pch1 (Cyclin pch1) in Schizosaccharomyces pombe

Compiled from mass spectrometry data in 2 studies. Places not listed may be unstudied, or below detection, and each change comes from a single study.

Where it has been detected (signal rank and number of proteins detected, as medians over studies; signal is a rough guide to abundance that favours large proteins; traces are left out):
cultured cells: rank 2500 of 3600 (1 study)

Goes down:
phosphate-free medium for 8 h vs before starvation, in Schizosaccharomyces pombe whole-cell lysates: 1.3-fold
phosphate-free medium for 12 h vs before starvation, in Schizosaccharomyces pombe whole-cell lysates: 1.5-fold
phosphate-free medium for 24 h vs before starvation, in Schizosaccharomyces pombe whole-cell lysates: 1.7-fold